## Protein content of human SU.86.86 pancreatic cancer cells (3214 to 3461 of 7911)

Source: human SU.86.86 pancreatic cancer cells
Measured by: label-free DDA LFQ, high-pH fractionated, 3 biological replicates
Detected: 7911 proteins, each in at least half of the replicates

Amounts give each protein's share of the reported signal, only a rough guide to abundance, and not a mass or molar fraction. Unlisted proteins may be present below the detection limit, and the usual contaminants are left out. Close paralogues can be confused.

| Rank | Gene | Description | Abundance (ppm) |
| --- | --- | --- | --- |
| 3214 | MCM3AP | Germinal-center associated nuclear protein | 31 |
| 3215 | CCDC137 | Coiled-coil domain-containing protein 137 | 31 |
| 3216 | MANBA | Beta-mannosidase | 31 |
| 3217 | AGO3 | Protein argonaute-3 | 31 |
| 3218 | TTC13 | Tetratricopeptide repeat protein 13 | 31 |
| 3219 | SCYL2 | SCY1-like protein 2 | 31 |
| 3220 | NMI | N-myc-interactor | 31 |
| 3221 | BRD1 | Bromodomain-containing protein 1 | 31 |
| 3222 | MRPS26 | Small ribosomal subunit protein mS26 | 30 |
| 3223 | SDC1 | Syndecan-1 | 30 |
| 3224 | CDCA8 | Borealin | 30 |
| 3225 | TMEM263 | Transmembrane protein 263 | 30 |
| 3226 | ELOVL1 | Very long chain fatty acid elongase 1 | 30 |
| 3227 | FOXK2 | Forkhead box protein K2 | 30 |
| 3228 | UBAP2 | Ubiquitin-associated protein 2 | 30 |
| 3229 | NT5C2 | Cytosolic purine 5'-nucleotidase | 30 |
| 3230 | DNAJC19 | Mitochondrial import inner membrane translocase subunit TIM14 | 30 |
| 3231 | EPN1 | Epsin-1 | 30 |
| 3232 | NBEAL2 | Neurobeachin-like protein 2 | 30 |
| 3233 | KIRREL1 | Kin of IRRE-like protein 1 | 30 |
| 3234 | GJA1 | Gap junction alpha-1 protein | 30 |
| 3235 | NOL8 | Nucleolar protein 8 | 30 |
| 3236 | PPOX | Protoporphyrinogen oxidase | 30 |
| 3237 | COPG2 | Coatomer subunit gamma-2 | 30 |
| 3238 | COA3 | Cytochrome c oxidase assembly factor 3 homolog, mitochondrial | 30 |
| 3239 | POLR3C | DNA-directed RNA polymerase III subunit RPC3 | 30 |
| 3240 | SPCS1 | Signal peptidase complex subunit 1 | 30 |
| 3241 | RHEB | GTP-binding protein Rheb | 30 |
| 3242 | COX20 | Cytochrome c oxidase assembly protein COX20, mitochondrial | 30 |
| 3243 | MAOB | Amine oxidase [flavin-containing] B | 30 |
| 3244 | BCR | Breakpoint cluster region protein | 30 |
| 3245 | PSMG1 | Proteasome assembly chaperone 1 | 30 |
| 3246 | COPS8 | COP9 signalosome complex subunit 8 | 30 |
| 3247 | KAT7 | Histone acetyltransferase KAT7 | 30 |
| 3248 | HSPBP1 | Hsp70-binding protein 1 | 30 |
| 3249 | TMA16 | Translation machinery-associated protein 16 | 30 |
| 3250 | SPG7 | Mitochondrial inner membrane m-AAA protease component paraplegin | 30 |
| 3251 | GALNT14 | Polypeptide N-acetylgalactosaminyltransferase 14 | 30 |
| 3252 | NCCRP1 | F-box only protein 50 | 30 |
| 3253 | PAXBP1 | PAX3- and PAX7-binding protein 1 | 30 |
| 3254 | ATP11B | Phospholipid-transporting ATPase IF | 30 |
| 3255 | KIF13B | Kinesin-like protein KIF13B | 30 |
| 3256 | PPP2R5E | Serine/threonine-protein phosphatase 2A 56 kDa regulatory subunit epsilon isoform | 30 |
| 3257 | EDEM3 | ER degradation-enhancing alpha-mannosidase-like protein 3 | 30 |
| 3258 | ITPKC | Inositol-trisphosphate 3-kinase C | 30 |
| 3259 | GFPT2 | Glutamine--fructose-6-phosphate aminotransferase [isomerizing] 2 | 30 |
| 3260 | FTL | Ferritin light chain | 30 |
| 3261 | PEX6 | Peroxisomal ATPase PEX6 | 30 |
| 3262 | INPPL1 | Phosphatidylinositol 3,4,5-trisphosphate 5-phosphatase 2 | 30 |
| 3263 | ESRRA | Steroid hormone receptor ERR1 | 30 |
| 3264 | MAP1S | Microtubule-associated protein 1S | 30 |
| 3265 | JPH1 | Junctophilin-1 | 30 |
| 3266 | DDX49 | Probable ATP-dependent RNA helicase DDX49 | 30 |
| 3267 | UBE3A | Ubiquitin-protein ligase E3A | 30 |
| 3268 | ABCB10 | ATP-binding cassette sub-family B member 10, mitochondrial | 30 |
| 3269 | ESAM | Endothelial cell-selective adhesion molecule | 30 |
| 3270 | PCNT | Pericentrin | 30 |
| 3271 | UGT8 | 2-hydroxyacylsphingosine 1-beta-galactosyltransferase | 30 |
| 3272 | OGFOD3 | 2-oxoglutarate and iron-dependent oxygenase domain-containing protein 3 | 29 |
| 3273 | ZNF622 | Cytoplasmic 60S subunit biogenesis factor ZNF622 | 29 |
| 3274 | SPAG5 | Sperm-associated antigen 5 | 29 |
| 3275 | LRRC1 | Leucine-rich repeat-containing protein 1 | 29 |
| 3276 | TELO2 | Telomere length regulation protein TEL2 homolog | 29 |
| 3277 | DBI | Acyl-CoA-binding protein | 29 |
| 3278 | PSME3IP1 | PSME3-interacting protein | 29 |
| 3279 | PCID2 | PCI domain-containing protein 2 | 29 |
| 3280 | GHDC | GH3 domain-containing protein | 29 |
| 3281 | ARF5 | ADP-ribosylation factor 5 | 29 |
| 3282 | NMNAT1 | Nicotinamide/nicotinic acid mononucleotide adenylyltransferase 1 | 29 |
| 3283 | TAF2 | Transcription initiation factor TFIID subunit 2 | 29 |
| 3284 | FANCD2 | Fanconi anemia group D2 protein | 29 |
| 3285 | MRPL32 | Large ribosomal subunit protein bL32m | 29 |
| 3286 | PDCD4 | Programmed cell death protein 4 | 29 |
| 3287 | TMX4 | Thioredoxin-related transmembrane protein 4 | 29 |
| 3288 | KIAA2013 | Uncharacterized protein KIAA2013 | 29 |
| 3289 | EHF | ETS homologous factor | 29 |
| 3290 | BAK1 | Bcl-2 homologous antagonist/killer | 29 |
| 3291 | MECP2 | Methyl-CpG-binding protein 2 | 29 |
| 3292 | PINX1 | PIN2/TERF1-interacting telomerase inhibitor 1 | 29 |
| 3293 | GTF2E1 | General transcription factor IIE subunit 1 | 29 |
| 3294 | SPTY2D1 | Protein SPT2 homolog | 29 |
| 3295 | TONSL | Tonsoku-like protein | 29 |
| 3296 | DNPH1 | 5-hydroxymethyl-dUMP N-hydrolase | 29 |
| 3297 | TOX4 | TOX high mobility group box family member 4 | 29 |
| 3298 | RRP36 | Ribosomal RNA processing protein 36 homolog | 29 |
| 3299 | MRPS15 | Small ribosomal subunit protein uS15m | 29 |
| 3300 | ME3 | NADP-dependent malic enzyme, mitochondrial | 29 |
| 3301 | ALDH6A1 | Methylmalonate-semialdehyde/malonate-semialdehyde dehydrogenase [acylating], mitochondrial | 29 |
| 3302 | HYPK | Huntingtin-interacting protein K | 29 |
| 3303 | CWF19L1 | CWF19-like protein 1 | 29 |
| 3304 | TKFC | Triokinase/FMN cyclase | 29 |
| 3305 | USP11 | Ubiquitin carboxyl-terminal hydrolase 11 | 29 |
| 3306 | BEND3 | BEN domain-containing protein 3 | 29 |
| 3307 | MAP2K3 | Dual specificity mitogen-activated protein kinase kinase 3 | 29 |
| 3308 | VPS52 | Vacuolar protein sorting-associated protein 52 homolog | 29 |
| 3309 | TEAD1 | Transcriptional enhancer factor TEF-1 | 29 |
| 3310 | PCYOX1L | Prenylcysteine oxidase 1-like | 29 |
| 3311 | OTUD6B | Deubiquitinase OTUD6B | 29 |
| 3312 | NRM | Nurim | 29 |
| 3313 | DNAJC2 | DnaJ homolog subfamily C member 2 | 29 |
| 3314 | SLX9 | Ribosome biogenesis protein SLX9 homolog | 29 |
| 3315 | CPSF4 | Cleavage and polyadenylation specificity factor subunit 4 | 29 |
| 3316 | RPP38 | Ribonuclease P protein subunit p38 | 29 |
| 3317 | PRXL2A | Peroxiredoxin-like 2A | 29 |
| 3318 | NIT1 | Deaminated glutathione amidase | 29 |
| 3319 | SNTB2 | Beta-2-syntrophin | 29 |
| 3320 | ST3GAL1 | CMP-N-acetylneuraminate-beta-galactosamide-alpha-2,3-sialyltransferase 1 | 29 |
| 3321 | SNCG | Gamma-synuclein | 29 |
| 3322 | RPA2 | Replication protein A 32 kDa subunit | 29 |
| 3323 | ATP2C2 | Calcium-transporting ATPase type 2C member 2 | 28 |
| 3324 | DENND2A | DENN domain-containing protein 2A | 28 |
| 3325 | CHST14 | Carbohydrate sulfotransferase 14 | 28 |
| 3326 | DGCR8 | Microprocessor complex subunit DGCR8 | 28 |
| 3327 | RPP25L | Ribonuclease P protein subunit p25-like protein | 28 |
| 3328 | AFAP1L2 | Actin filament-associated protein 1-like 2 | 28 |
| 3329 | VPS29 | Vacuolar protein sorting-associated protein 29 | 28 |
| 3330 | PRPF38B | Pre-mRNA-splicing factor 38B | 28 |
| 3331 | UBL4A | Ubiquitin-like protein 4A | 28 |
| 3332 | MMTAG2 | Multiple myeloma tumor-associated protein 2 | 28 |
| 3333 | CYP1B1 | Cytochrome P450 1B1 | 28 |
| 3334 | HERC5 | E3 ISG15--protein ligase HERC5 | 28 |
| 3335 | LSM14A | Protein LSM14 homolog A | 28 |
| 3336 | PI3 | Elafin | 28 |
| 3337 | EZH2 | Histone-lysine N-methyltransferase EZH2 | 28 |
| 3338 | CDK13 | Cyclin-dependent kinase 13 | 28 |
| 3339 | ACP1 | Low molecular weight phosphotyrosine protein phosphatase | 28 |
| 3340 | AP2S1 | AP-2 complex subunit sigma | 28 |
| 3341 | CREG1 | Protein CREG1 | 28 |
| 3342 | GTF2B | Transcription initiation factor IIB | 28 |
| 3343 | GMPPB | Mannose-1-phosphate guanylyltransferase catalytic subunit beta | 28 |
| 3344 | XRN1 | 5'-3' exoribonuclease 1 | 28 |
| 3345 | DYNLRB1/DYNLRB2 | Dynein light chain roadblock-type 1 | 28 |
| 3346 | DGKE | Diacylglycerol kinase epsilon | 28 |
| 3347 | QRICH1 | Transcriptional regulator QRICH1 | 28 |
| 3348 | LRRC41 | Leucine-rich repeat-containing protein 41 | 28 |
| 3349 | ALDOC | Fructose-bisphosphate aldolase C | 28 |
| 3350 | LSM12 | Protein LSM12 | 28 |
| 3351 | CNOT9 | CCR4-NOT transcription complex subunit 9 | 28 |
| 3352 | BCKDHB | 2-oxoisovalerate dehydrogenase subunit beta, mitochondrial | 28 |
| 3353 | CTPS2 | CTP synthase 2 | 28 |
| 3354 | TRIM27 | Zinc finger protein RFP | 28 |
| 3355 | RBPJ | Recombining binding protein suppressor of hairless | 28 |
| 3356 | MIEF2 | Mitochondrial dynamics protein MID49 | 28 |
| 3357 | SUZ12 | Polycomb protein SUZ12 | 28 |
| 3358 | CCDC134 | Coiled-coil domain-containing protein 134 | 28 |
| 3359 | IMP4 | U3 small nucleolar ribonucleoprotein protein IMP4 | 28 |
| 3360 | RSBN1L | Lysine-specific demethylase RSBN1L | 28 |
| 3361 | ETV6 | Transcription factor ETV6 | 28 |
| 3362 | FKBP5 | Peptidyl-prolyl cis-trans isomerase FKBP5 | 28 |
| 3363 | CBFB | Core-binding factor subunit beta | 28 |
| 3364 | CAMK2D | Calcium/calmodulin-dependent protein kinase type II subunit delta | 28 |
| 3365 | ARFGAP3 | ADP-ribosylation factor GTPase-activating protein 3 | 28 |
| 3366 | CNOT3 | CCR4-NOT transcription complex subunit 3 | 28 |
| 3367 | COQ3 | Ubiquinone biosynthesis O-methyltransferase, mitochondrial | 28 |
| 3368 | LAMTOR2 | Ragulator complex protein LAMTOR2 | 28 |
| 3369 | ADK | Adenosine kinase | 28 |
| 3370 | MRPL55 | Large ribosomal subunit protein mL55 | 28 |
| 3371 | SERPINB1 | Leukocyte elastase inhibitor | 28 |
| 3372 | TMEM132A | Transmembrane protein 132A | 28 |
| 3373 | MST1R | Macrophage-stimulating protein receptor | 28 |
| 3374 | EP300 | Histone acetyltransferase p300 | 28 |
| 3375 | UQCR10 | Cytochrome b-c1 complex subunit 9 | 28 |
| 3376 | HEATR3 | HEAT repeat-containing protein 3 | 28 |
| 3377 | CBR3 | Carbonyl reductase [NADPH] 3 | 28 |
| 3378 | HECTD1 | E3 ubiquitin-protein ligase HECTD1 | 28 |
| 3379 | SLC27A4 | Long-chain fatty acid transport protein 4 | 28 |
| 3380 | EI24 | Etoposide-induced protein 2.4 homolog | 27 |
| 3381 | MRPL57 | Large ribosomal subunit protein mL63 | 27 |
| 3382 | CDCA2 | Cell division cycle-associated protein 2 | 27 |
| 3383 | SPRYD7 | SPRY domain-containing protein 7 | 27 |
| 3384 | MFSD10 | Major facilitator superfamily domain-containing protein 10 | 27 |
| 3385 | IL6ST | Interleukin-6 receptor subunit beta | 27 |
| 3386 | SMAD2 | Mothers against decapentaplegic homolog 2 | 27 |
| 3387 | GSPT2 | Eukaryotic peptide chain release factor GTP-binding subunit ERF3B | 27 |
| 3388 | MRPL54 | Large ribosomal subunit protein mL54 | 27 |
| 3389 | COQ9 | Ubiquinone biosynthesis protein COQ9, mitochondrial | 27 |
| 3390 | LRRC57 | Leucine-rich repeat-containing protein 57 | 27 |
| 3391 | ZBTB7A | Zinc finger and BTB domain-containing protein 7A | 27 |
| 3392 | ABCD1 | ATP-binding cassette sub-family D member 1 | 27 |
| 3393 | EFEMP1 | EGF-containing fibulin-like extracellular matrix protein 1 | 27 |
| 3394 | BOLA2 | BolA-like protein 2 | 27 |
| 3395 | BDH2 | Dehydrogenase/reductase SDR family member 6 | 27 |
| 3396 | METTL1 | tRNA (guanine-N(7)-)-methyltransferase | 27 |
| 3397 | PRMT3 | Protein arginine N-methyltransferase 3 | 27 |
| 3398 | PDZD8 | PDZ domain-containing protein 8 | 27 |
| 3399 | BRAT1 | Integrator complex assembly factor BRAT1 | 27 |
| 3400 | AURKA | Aurora kinase A | 27 |
| 3401 | SMARCAL1 | SWI/SNF-related matrix-associated actin-dependent regulator of chromatin subfamily A-like protein 1 | 27 |
| 3402 | SPIN1 | Spindlin-1 | 27 |
| 3403 | ATP6V0A2 | V-type proton ATPase 116 kDa subunit a 2 | 27 |
| 3404 | PLBD1 | Phospholipase B-like 1 | 27 |
| 3405 | ABR | Active breakpoint cluster region-related protein | 27 |
| 3406 | PSMD9 | 26S proteasome non-ATPase regulatory subunit 9 | 27 |
| 3407 | RBM5 | RNA-binding protein 5 | 27 |
| 3408 | ATP5MK | ATP synthase F(0) complex subunit k, mitochondrial | 27 |
| 3409 | RP2 | Protein XRP2 | 27 |
| 3410 | MMAB | Corrinoid adenosyltransferase MMAB | 27 |
| 3411 | PRPS1 | Ribose-phosphate pyrophosphokinase 1 | 27 |
| 3412 | DPP9 | Dipeptidyl peptidase 9 | 27 |
| 3413 | XRCC4 | DNA repair protein XRCC4 | 27 |
| 3414 | INTS11 | Integrator complex subunit 11 | 27 |
| 3415 | DAXX | Death domain-associated protein 6 | 27 |
| 3416 | VPS33B | Vacuolar protein sorting-associated protein 33B | 27 |
| 3417 | PLGRKT | Plasminogen receptor (KT) | 27 |
| 3418 | PTPMT1 | Phosphatidylglycerophosphatase and protein-tyrosine phosphatase 1 | 27 |
| 3419 | DNTTIP1 | Deoxynucleotidyltransferase terminal-interacting protein 1 | 27 |
| 3420 | TEX264 | Testis-expressed protein 264 | 27 |
| 3421 | EIF4G3 | Eukaryotic translation initiation factor 4 gamma 3 | 27 |
| 3422 | GLB1 | Beta-galactosidase | 27 |
| 3423 | DDAH2 | Putative hydrolase DDAH2 | 27 |
| 3424 | ANO6 | Anoctamin-6 | 27 |
| 3425 | SLC25A25 | Mitochondrial adenyl nucleotide antiporter SLC25A25 | 27 |
| 3426 | MAIP1 | m-AAA protease-interacting protein 1, mitochondrial | 27 |
| 3427 | UBE2C | Ubiquitin-conjugating enzyme E2 C | 27 |
| 3428 | ACOT13 | Acyl-coenzyme A thioesterase 13 | 27 |
| 3429 | SPRY4 | Protein sprouty homolog 4 | 27 |
| 3430 | ORC5 | Origin recognition complex subunit 5 | 27 |
| 3431 | DOCK6 | Dedicator of cytokinesis protein 6 | 27 |
| 3432 | INTS8 | Integrator complex subunit 8 | 27 |
| 3433 | TNFRSF6B | Tumor necrosis factor receptor superfamily member 6B | 27 |
| 3434 | PTP4A2 | Protein tyrosine phosphatase type IVA 2 | 27 |
| 3435 | RGPD8 | RANBP2-like and GRIP domain-containing protein 8 | 27 |
| 3436 | SENP3 | Sentrin-specific protease 3 | 27 |
| 3437 | NOA1 | Nitric oxide-associated protein 1 | 27 |
| 3438 | FKBP15 | FK506-binding protein 15 | 27 |
| 3439 | INTS10 | Integrator complex subunit 10 | 27 |
| 3440 | DIP2B | Disco-interacting protein 2 homolog B | 27 |
| 3441 | NMES1 | Normal mucosa of esophagus-specific gene 1 protein | 27 |
| 3442 | SNRPB2 | U2 small nuclear ribonucleoprotein B'' | 27 |
| 3443 | PHAX | Phosphorylated adapter RNA export protein | 26 |
| 3444 | USP34 | Ubiquitin carboxyl-terminal hydrolase 34 | 26 |
| 3445 | RAB34 | Ras-related protein Rab-34 | 26 |
| 3446 | EMSY | BRCA2-interacting transcriptional repressor EMSY | 26 |
| 3447 | GID8 | Glucose-induced degradation protein 8 homolog | 26 |
| 3448 | CCDC59 | Thyroid transcription factor 1-associated protein 26 | 26 |
| 3449 | TAMM41 | Phosphatidate cytidylyltransferase, mitochondrial | 26 |
| 3450 | UBE3C | Ubiquitin-protein ligase E3C | 26 |
| 3451 | SLC35B2 | Adenosine 3'-phospho 5'-phosphosulfate transporter 1 | 26 |
| 3452 | GBP1 | Guanylate-binding protein 1 | 26 |
| 3453 | DERPC | Decreased expression in renal and prostate cancer protein | 26 |
| 3454 | ARMCX3 | Armadillo repeat-containing X-linked protein 3 | 26 |
| 3455 | CA2 | Carbonic anhydrase 2 | 26 |
| 3456 | VPS51 | Vacuolar protein sorting-associated protein 51 homolog | 26 |
| 3457 | RNF169 | E3 ubiquitin-protein ligase RNF169 | 26 |
| 3458 | MAP3K20 | Mitogen-activated protein kinase kinase kinase 20 | 26 |
| 3459 | ARL6IP4 | ADP-ribosylation factor-like protein 6-interacting protein 4 | 26 |
| 3460 | OXA1L | Mitochondrial inner membrane protein OXA1L | 26 |
| 3461 | EXPH5 | Exophilin-5 | 26 |